## EF-hand domain-containing protein (LOC100061598) in Equus caballus

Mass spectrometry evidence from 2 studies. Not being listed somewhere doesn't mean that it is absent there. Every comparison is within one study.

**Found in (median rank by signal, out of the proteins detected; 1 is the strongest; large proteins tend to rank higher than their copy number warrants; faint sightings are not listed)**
seminal plasma  no. 190 of 550 (1 study)
left atrium  no. 1300 of 3100 (1 study)
right atrium  no. 1300 of 3000 (1 study)